# GLYMA_13G357200 Small ribosomal subunit protein uS17c, Glycine max

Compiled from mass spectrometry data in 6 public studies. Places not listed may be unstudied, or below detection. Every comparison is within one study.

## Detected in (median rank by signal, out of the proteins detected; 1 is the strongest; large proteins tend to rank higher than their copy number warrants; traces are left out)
• leaf; no. 680 of 1900 (3 studies, 540 to 1200)
• seed; no. 1400 of 3500 (1 study)
• alternative protein food; no. 1800 of 4300 (1 study)
• root; no. 3600 of 5500 (1 study)

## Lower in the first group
• low phosphate vs high phosphate, in first trifoliate leaves of soybean (Williams 82) seedlings grown hydroponically: 2× (n=3)